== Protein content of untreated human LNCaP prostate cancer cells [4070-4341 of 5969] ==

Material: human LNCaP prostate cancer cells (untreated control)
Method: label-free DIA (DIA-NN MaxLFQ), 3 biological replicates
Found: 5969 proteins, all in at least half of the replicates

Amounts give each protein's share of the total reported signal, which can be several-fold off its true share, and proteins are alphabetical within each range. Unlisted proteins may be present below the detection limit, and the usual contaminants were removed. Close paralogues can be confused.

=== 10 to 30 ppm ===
Protein AAR2 homolog (AAR2)
ATP-binding cassette sub-family B member 10, mitochondrial (ABCB10)
1-acyl-sn-glycerol-3-phosphate acyltransferase beta (AGPAT2)
A-kinase anchor protein 10, mitochondrial (AKAP10)
Succinate-semialdehyde dehydrogenase, mitochondrial (ALDH5A1)
Alpha-1,2-mannosyltransferase ALG9 (ALG9)
Archaemetzincin-2 (AMZ2)
Anaphase-promoting complex subunit 2 (ANAPC2)
AP-3 complex subunit sigma-2 (AP3S2)
Gamma-secretase subunit APH-1A (APH1A)
Methylthioribulose-1-phosphate dehydratase (APIP)
Rho GTPase-activating protein 29 (ARHGAP29)
Rho guanine nucleotide exchange factor 5 (ARHGEF5)
ADP-ribosylation factor-like protein 5B (ARL5B)
ADP-ribosylation factor-like protein 6-interacting protein 1 (ARL6IP1)
ADP-ribosylation factor-like protein 6-interacting protein 4 (ARL6IP4)
Armadillo-like helical domain-containing protein 3 (ARMH3)
Arrestin domain-containing protein 1 (ARRDC1)
Ankyrin repeat and SOCS box protein 6 (ASB6)
B-cell receptor-associated protein 29 (BCAP29)
BET1-like protein (BET1L)
Protein bicaudal D homolog 2 (BICD2)
BH3-interacting domain death agonist (BID)
Biorientation of chromosomes in cell division protein 1-like 1 (BOD1L1)
Serine/threonine-protein kinase B-raf (BRAF)
Bromodomain-containing protein 1 (BRD1)
Bromodomain-containing protein 4 (BRD4)
Biotinidase (BTD)
BUD13 homolog (BUD13)
Cullin-associated NEDD8-dissociated protein 2 (CAND2/CAND1)
Calpain-2 catalytic subunit (CAPN2)
F-actin-uncapping protein LRRC16A (CARMIL1)
Coiled-coil domain-containing protein 186 (CCDC186)
Cyclin-H (CCNH)
Cell division cycle protein 20 homolog (CDC20)
Serine/threonine-protein kinase MRCK gamma (CDC42BPG)
CCAAT/enhancer-binding protein beta (CEBPB)
Centromere protein M (CENPM)
Centrosomal protein of 170 kDa protein B (CEP170B)
Centrosomal protein of 44 kDa (CEP44)
Cilia- and flagella-associated protein 298 (CFAP298)
CGG triplet repeat-binding protein 1 (CGGBP1)
Chromatin assembly factor 1 subunit A (CHAF1A)
Chromodomain-helicase-DNA-binding protein 8 (CHD8)
Charged multivesicular body protein 2b (CHMP2B)
Inhibitor of nuclear factor kappa-B kinase subunit alpha (CHUK)
Dual specificity protein kinase CLK2 (CLK2)
Metal transporter CNNM3 (CNNM3)
COMM domain-containing protein 9 (COMMD9)
Atypical kinase COQ8B, mitochondrial (COQ8B)
Cytochrome c oxidase assembly protein COX14 (COX14)
Serine/threonine-protein phosphatase CPPED1 (CPPED1)
Coxsackievirus and adenovirus receptor (CXADR)
Cytochrome P450 20A1 (CYP20A1)
D-2-hydroxyglutarate dehydrogenase, mitochondrial (D2HGDH)
Death domain-associated protein 6 (DAXX)
ATP-dependent RNA helicase DDX51 (DDX51)
Diacylglycerol O-acyltransferase 1 (DGAT1)
Diacylglycerol kinase epsilon (DGKE)
Diacylglycerol kinase theta (DGKQ)
Probable ATP-dependent RNA helicase DHX40 (DHX40)
ATP-dependent RNA helicase DHX8 (DHX8)
Disks large homolog 3 (DLG3)
DnaJ homolog subfamily C member 10 (DNAJC10)
DnaJ homolog subfamily C member 17 (DNAJC17)
Dedicator of cytokinesis protein 9 (DOCK9)
2-(3-amino-3-carboxypropyl)histidine synthase subunit 1 (DPH1)
Dystrobrevin beta (DTNB/DTNA)
Dynein light chain Tctex-type 3 (DYNLT3)
ER degradation-enhancing alpha-mannosidase-like protein 3 (EDEM3)
Ephrin-A5 (EFNA5)
Elongin-A (ELOA)
Elongator complex protein 6 (ELP6)
Endonuclease G, mitochondrial (ENDOG)
Band 4.1-like protein 4B (EPB41L4B)
General transcription and DNA repair factor IIH helicase subunit XPD (ERCC2)
3'-5' exoribonuclease 1 (ERI1)
Erlin-1 (ERLIN1)
Steroid hormone receptor ERR1 (ESRRA)
Histone-lysine N-methyltransferase EZH2 (EZH2)
Serine protease FAM111B (FAM111B)
F-box only protein 3 (FBXO3)
F-box only protein 30 (FBXO30)
F-box only protein 38 (FBXO38)
L-fucose kinase (FCSK)
Choline/ethanolamine transporter FLVCR1 (FLVCR1)
Formin-binding protein 1-like (FNBP1L)
Fucose-1-phosphate guanylyltransferase (FPGT)
Frataxin, mitochondrial (FXN)
Gamma-aminobutyric acid receptor-associated protein (GABARAP)
Polypeptide N-acetylgalactosaminyltransferase 1 (GALNT1)
Ganglioside-induced differentiation-associated protein 2 (GDAP2)
DNA replication complex GINS protein PSF1 (GINS1)
Glycerol kinase (GK)
mRNA export factor GLE1 (GLE1)
Glutaredoxin-related protein 5, mitochondrial (GLRX5)
Guanine nucleotide-binding protein G(i) subunit alpha-2 (GNAI2)
Guanine nucleotide-binding protein subunit beta-like protein 1 (GNB1L)
Glucosamine-6-phosphate deaminase 2 (GNPDA2)
G patch domain-containing protein 4 (GPATCH4)
Protein Aster-A (GRAMD1A)
5-taurinomethyluridine-[tRNA] synthase subunit GTPB3, mitochondrial (GTPBP3)
Histone H2A type 2-C (H2AC20/H2AC18)
HEAT repeat-containing protein 5B (HEATR5B)
Probable helicase with zinc finger domain (HELZ)
Huntingtin-interacting protein 1 (HIP1)
Hemicentin-1 (HMCN1)
3-hydroxy-3-methylglutaryl-coenzyme A reductase (HMGCR)
Insulin-like growth factor 2 mRNA-binding protein 3 (IGF2BP3)
Scaffold protein ILK (ILK)
Protein IMPACT (IMPACT)
T-cell immunomodulatory protein (ITFG1)
Integrin alpha-2 (ITGA2)
Inositol 1,4,5-trisphosphate-gated calcium channel ITPR1 (ITPR1)
Inositol 1,4,5-trisphosphate-gated calcium channel ITPR2 (ITPR2/ITPR3/ITPR1)
Sickle tail protein homolog (KIAA1217)
Kinesin-like protein KIF20A (KIF20A)
EKC/KEOPS complex subunit LAGE3 (LAGE3)
Ragulator complex protein LAMTOR2 (LAMTOR2)
Leucine-rich repeat and WD repeat-containing protein 1 (LRWD1)
Putative RNA-binding protein Luc7-like 1 (LUC7L)
Acyl-protein thioesterase 2 (LYPLA2)
Melanoma-associated antigen 3 (MAGEA3)
Melanoma-associated antigen D1 (MAGED1)
MAP kinase-activated protein kinase 2 (MAPKAPK2)
Mediator of RNA polymerase II transcription subunit 14 (MED14)
Mediator of RNA polymerase II transcription subunit 24 (MED24)
Menin (MEN1)
Microfibrillar-associated protein 1 (MFAP1)
Lysosomal dipeptide transporter MFSD1 (MFSD1)
[F-actin]-monooxygenase MICAL3 (MICAL3)
Ubiquitin carboxyl-terminal hydrolase MINDY-3 (MINDY3)
E3 ubiquitin-protein ligase makorin-2 (MKRN2)
Matrix metalloproteinase-15 (MMP15)
Molybdenum cofactor sulfurase (MOCOS)
MRG/MORF4L-binding protein (MRGBP)
Myocardin-related transcription factor B (MRTFB)
Mitochondrial amidoxime reducing component 2 (MTARC2)
Translation initiation factor IF-2, mitochondrial (MTIF2)
Methionine synthase (MTR)
Mevalonate kinase (MVK)
Unconventional myosin-XIX (MYO19)
N-alpha-acetyltransferase 16, NatA auxiliary subunit (NAA16)
NCK-interacting protein with SH3 domain (NCKIPSD)
Nuclear receptor corepressor 2 (NCOR2)
NADH dehydrogenase [ubiquinone] 1 beta subcomplex subunit 6 (NDUFB6)
Protein NEDD1 (NEDD1)
Merlin (NF2)
NFU1 iron-sulfur cluster scaffold homolog, mitochondrial (NFU1)
Neuroguidin (NGDN)
NF-kappa-B inhibitor-interacting Ras-like protein 2 (NKIRAS2)
BOS complex subunit NOMO2 (NOMO2)
Neurogenic locus notch homolog protein 1 (NOTCH1)
NPC intracellular cholesterol transporter 2 (NPC2)
Atrial natriuretic peptide receptor 2 (NPR2)
5'(3')-deoxyribonucleotidase, cytosolic type (NT5C)
Iron-sulfur cluster transfer protein NUBPL (NUBPL)
Uridine diphosphate glucose pyrophosphatase NUDT14 (NUDT14)
ADP-ribose pyrophosphatase, mitochondrial (NUDT9)
Oxysterol-binding protein-related protein 11 (OSBPL11)
Prolyl 3-hydroxylase 1 (P3H1)
Endoplasmic reticulum protein SC65 (P3H4)
PAN2-PAN3 deadenylation complex catalytic subunit PAN2 (PAN2)
Retinal rod rhodopsin-sensitive cGMP 3',5'-cyclic phosphodiesterase subunit delta (PDE6D)
Peroxisomal biogenesis factor 3 (PEX3)
6-phosphofructo-2-kinase/fructose-2,6-bisphosphatase 3 (PFKFB3)
Pleckstrin homology-like domain family A member 2 (PHLDA2)
GPI ethanolamine phosphate transferase 2, catalytic subunit (PIGG)
Phosphatidylinositol 3-kinase catalytic subunit type 3 (PIK3C3)
Membrane-associated tyrosine- and threonine-specific cdc2-inhibitory kinase (PKMYT1)
1-phosphatidylinositol 4,5-bisphosphate phosphodiesterase beta-3 (PLCB3)
Probable thioesterase PNKD (PNKD)
GDP-fucose protein O-fucosyltransferase 2 (POFUT2)
DNA-directed RNA polymerase III subunit RPC4 (POLR3D)
Nuclear envelope pore membrane protein POM 121C (POM121C/POM121)
Peptidyl-prolyl cis-trans isomerase-like 1 (PPIL1)
Serine/threonine-protein phosphatase 6 regulatory subunit 1 (PPP6R1)
Peptidylprolyl isomerase domain and WD repeat-containing protein 1 (PPWD1)
DNA primase large subunit (PRIM2)
Pre-mRNA-processing factor 39 (PRPF39)
Pseudouridine-5'-phosphatase (PUDP)
Poliovirus receptor (PVR)
Ras-related protein Rab-12 (RAB12)
Ras-related protein Rab-6B (RAB6B)
E3 ubiquitin-protein ligase RAD18 (RAD18)
Probable arginine--tRNA ligase, mitochondrial (RARS2)
Retinoblastoma-associated protein (RB1)
RNA-binding protein 7 (RBM7)
Riboflavin kinase (RFK)
RAB7A-interacting MON1-CCZ1 complex subunit 1 (RIMOC1)
E3 ubiquitin-protein ligase RNF14 (RNF14)
E3 ubiquitin-protein ligase RING2 (RNF2)
E3 ubiquitin-protein ligase RNF220 (RNF220)
RNA polymerase II-associated protein 1 (RPAP1)
Ribosomal RNA-processing protein 7 homolog A (RRP7A)
Retrotransposon Gag-like protein 8C (RTL8C)
RWD domain-containing protein 4 (RWDD4)
SR-related and CTD-associated factor 8 (SCAF8)
Selenocysteine insertion sequence-binding protein 2-like (SECISBP2L)
Protein sel-1 homolog 3 (SEL1L3)
Selenoprotein F (SELENOF)
Protein adenylyltransferase SelO, mitochondrial (SELENOO)
Selenide, water dikinase 2 (SEPHS2)
SHC SH2 domain-binding protein 1 (SHCBP1)
Solute carrier family 25 member 32 (SLC25A32)
Proton-coupled zinc antiporter SLC30A1 (SLC30A1)
Proton-coupled folate transporter (SLC46A1)
Sodium/myo-inositol cotransporter (SLC5A3)
Schlafen family member 5 (SLFN5)
Sarcolemmal membrane-associated protein (SLMAP)
Telomerase-binding protein EST1A (SMG6)
Nonsense-mediated mRNA decay factor SMG8 (SMG8)
Sorting nexin-9 (SNX9)
Son of sevenless homolog 1 (SOS1)
Sperm-associated antigen 7 (SPAG7)
S1 RNA-binding domain-containing protein 1 (SRBD1)
Polyprenal reductase (SRD5A3)
Serine/arginine-rich splicing factor 2 (SRSF2)
Signal transducing adapter molecule 2 (STAM2)
Serine/threonine-protein kinase 25 (STK25)
Syntaxin-16 (STX16)
Syntaxin-17 (STX17)
Syntaxin-3 (STX3)
Formylglycine-generating enzyme (SUMF1)
TAF6-like RNA polymerase II p300/CBP-associated factor-associated factor 65 kDa subunit 6L (TAF6L)
TBC1 domain family member 1 (TBC1D1)
TBC1 domain family member 22A (TBC1D22A)
TBC1 domain family member 30 (TBC1D30)
F-box-like/WD repeat-containing protein TBL1X (TBL1X/TBL1XR1)
TATA box-binding protein-like 1 (TBPL1)
Testis-expressed protein 2 (TEX2)
Thrombospondin-1 (THBS1)
Mitochondrial import inner membrane translocase subunit Tim10 (TIMM10)
Transmembrane protein 132A (TMEM132A)
Transmembrane protein 209 (TMEM209)
Transmembrane protein 41B (TMEM41B)
Tonsoku-like protein (TONSL)
DNA topoisomerase 2-beta (TOP2B)
Tropomyosin alpha-1 chain (TPM1)
Trafficking protein particle complex subunit 6B (TRAPPC6B)
Transcription intermediary factor 1-alpha (TRIM24)
Tripartite motif-containing protein 26 (TRIM26)
Tripartite motif-containing protein 3 (TRIM3)
E3 ubiquitin-protein ligase TRIM33 (TRIM33)
tRNA-splicing endonuclease subunit Sen54 (TSEN54)
Tubulin beta-2B chain (TUBB2B)
Gamma-taxilin (TXLNG)
Ubiquitin-conjugating enzyme E2 D1 (UBE2D1)
Upstream-binding protein 1 (UBP1)
Serine/threonine-protein kinase ULK3 (ULK3)
Regulator of nonsense transcripts 3B (UPF3B)
Up-regulator of cell proliferation (URGCP)
Ubiquitin carboxyl-terminal hydrolase 16 (USP16)
Probable U3 small nucleolar RNA-associated protein 11 (UTP11)
Vang-like protein 1 (VANGL1)
Deubiquitinating protein VCPIP1 (VCPIP1)
Protein virilizer homolog (VIRMA)
Vacuolar protein sorting-associated protein 26C (VPS26C)
WW domain-containing adapter protein with coiled-coil (WAC)
WD repeat-containing protein 37 (WDR37)
YEATS domain-containing protein 2 (YEATS2)
Protein YIF1A (YIF1A)
Ubiquitin thioesterase OTU1 (YOD1)
Protein archease (ZBTB8OS)
Zinc finger CCCH domain-containing protein 4 (ZC3H4)
Palmitoyltransferase ZDHHC5 (ZDHHC5)
AN1-type zinc finger protein 1 (ZFAND1)
Zinc finger protein 277 (ZNF277)
Zinc finger protein 511 (ZNF511)
Zinc finger protein 512 (ZNF512)
Zinc finger protein 830 (ZNF830)
NFX1-type zinc finger-containing protein 1 (ZNFX1)